Caenorhabditis elegans Protein Phosphatase Four Regulatory subunit (ppfr-2) [P91198]

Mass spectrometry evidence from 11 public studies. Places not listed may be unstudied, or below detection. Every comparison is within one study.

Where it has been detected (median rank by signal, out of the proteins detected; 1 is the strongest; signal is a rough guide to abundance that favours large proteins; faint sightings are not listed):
* whole animal — rank 2400 of 6000 (1 study)
* whole organism — rank 2700 of 5100 (3 studies)
* young adult — rank 2800 of 5400 (1 study)
* whole body — rank 3000 of 5100 (4 studies, 960 to 3500)

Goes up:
* 200 µg/mL silica nanoparticles vs water mock control — whole 4-day-old adult Caenorhabditis elegans EG1285 unc-47p::GFP GABAergic reporter worms — 1.6-fold (n=6)
* cisplatin (300 ug/ml, 6 h) vs untreated — 1-day-old adult Caenorhabditis elegans wild-type worms — 1.5-fold (n=4)

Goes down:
* added Hsp16.2 vs no added chaperone — insoluble fraction of lysate from non-synchronized hsp-17 deletion Caenorhabditis elegans heated at 37 °C — 3.7-fold (n=4)

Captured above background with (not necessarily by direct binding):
* Sip1 pull-down vs pre-immune serum control, at 37 °C — antiserum co-immunoprecipitations from lysate of mixed-stage Caenorhabditis elegans worms — 2.4-fold (n=3)